Saccharomyces cerevisiae LSB1 LAS seventeen-binding protein 1

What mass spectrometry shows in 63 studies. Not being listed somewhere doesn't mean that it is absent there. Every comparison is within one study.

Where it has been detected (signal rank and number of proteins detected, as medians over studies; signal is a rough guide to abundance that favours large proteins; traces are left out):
- cultured cells — #1200 of 3400 (56 studies, middle half 950 to 1600)
- colonies — #1200 of 2500 (1 study)
- meiotic cells — #1500 of 2600 (1 study)

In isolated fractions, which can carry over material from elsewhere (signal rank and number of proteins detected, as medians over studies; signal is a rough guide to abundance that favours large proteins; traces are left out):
- cultured cells, soluble fraction — #630 of 2400 (2 studies, 600 to 660)
- cultured cells, chromatin — #1200 of 4000 (1 study)

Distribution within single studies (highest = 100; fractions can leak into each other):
- fractions of cultured cells: 30 kDa filter retentate 100, 50 kDa filter retentate 76, 100 kDa filter retentate 28
- fractions of cultured cells: 1,000 g pellet 100, 6,000 g pellet 92, 3,000 g pellet 91, cytosol 90, down to 78,000 g pellet 7

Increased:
- wild-type Saccharomyces cerevisiae cells grown in SCD medium | rpn4 deletion vs wild type, both untreated | 1.8-fold (n=4)
- Saccharomyces cerevisiae cells | 37 °C for 60 min vs 25 °C, wild type | 1.9-fold (n=3)
- Saccharomyces cerevisiae cells | UPF3 deletion vs wild type | 2-fold (n=4)
- clarified lysate of Saccharomyces cerevisiae BY4742 cells from log-phase culture | desiccated and rehydrated soluble fraction vs total lysate | 2-fold (n=3)
- whole-cell homogenate of Saccharomyces cerevisiae (strain SSY122) cells grown in SCD medium | 8 mM DTT (2 h) vs untreated | 1.8-fold (n=3)
- haploid Saccharomyces cerevisiae cells grown in SCD medium | prior heat shock vs no heat shock, 1 h glucose starvation | 2.1-fold (n=4)

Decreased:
- BY4741 yeast cells | NatA knockout vs wild type, both grown on glycerol | 1.5-fold (n=3)
- chromatin fraction of alpha-factor G1-arrested Saccharomyces cerevisiae cells | Zeocin vs untreated, in wild-type cells | 2.9-fold (n=3)
- whole-cell extract of alpha-factor G1-arrested Saccharomyces cerevisiae cells | Zeocin vs untreated, in arp8 deletion cells | 1.4-fold (n=3)
- Saccharomyces cerevisiae cells | Hsf1 depletion with Msn2/Msn4 deletion vs wild type, at 37 °C for 60 min | 1.8-fold (n=3)
- Saccharomyces cerevisiae cells | ethanol vs glucose as carbon source, wild type | 2.3-fold (n=4)

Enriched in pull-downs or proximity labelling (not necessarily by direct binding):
- anti-GFP pull-downs from rapamycin-treated Saccharomyces cerevisiae cells | eGFP-Atg8 pull-down vs untagged control | 2.8-fold (n=4)
- anti-HA pull-downs from Saccharomyces cerevisiae cells grown on ethanol | HA-Gid11 pull-down vs untagged control, cells grown on ethanol | 2.1-fold (n=4)

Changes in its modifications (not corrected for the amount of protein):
- S119 phosphorylation (P53281): Saccharomyces cerevisiae wild-type cells grown in synthetic dextrose complete medium | nitrogen starvation vs exponential growth, wild type | 1.7-fold higher (n=6)